Title: Peroxisomal adenine nucleotide transporter 1 (ANT1) in Saccharomyces cerevisiae

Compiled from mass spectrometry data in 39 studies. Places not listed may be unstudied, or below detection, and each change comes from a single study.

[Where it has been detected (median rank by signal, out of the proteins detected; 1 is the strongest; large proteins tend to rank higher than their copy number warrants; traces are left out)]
• cultured cells	no. 2200 of 3800 (33 studies, middle half 1600 to 2500)

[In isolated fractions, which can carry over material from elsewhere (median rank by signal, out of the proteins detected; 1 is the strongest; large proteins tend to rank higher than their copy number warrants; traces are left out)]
• cultured cells, vacuolar membrane	no. 670 of 2600 (1 study)
• cultured cells, mitochondria	no. 1100 of 4100 (1 study)

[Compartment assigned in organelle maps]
• peroxisome	yeast cells
• endoplasmic reticulum (UniProt gives peroxisome)	yeast cells

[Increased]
• whole cells of Saccharomyces cerevisiae strain BY4741 | oleate vs glucose as carbon source | 9.6-fold (n=4)

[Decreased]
• Saccharomyces cerevisiae chemostat cultures at dilution rate 0.2 per hour | nitrogen limitation (C/N 50) vs carbon limitation | 1.6-fold (n=2)
• Saccharomyces cerevisiae chemostat cultures at dilution rate 0.2 per hour | nitrogen limitation (C/N 115) vs carbon limitation | 1.9-fold (n=2)
• Saccharomyces cerevisiae cells | 42 °C for 60 min vs 25 °C, Hsf1-depleted Msn2/4-deleted cells | 2.1-fold (n=3)
• Saccharomyces cerevisiae cells | 37 °C for 60 min vs 25 °C, Hsf1-depleted Msn2/4-deleted cells | 1.9-fold (n=3)

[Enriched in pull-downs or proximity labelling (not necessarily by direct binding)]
• IgG-Sepharose affinity purifications from oleate-grown Saccharomyces cerevisiae cells | Pex18-TPA pull-down vs untagged control pull-down | quantified only in Pex18-TPA (n=3)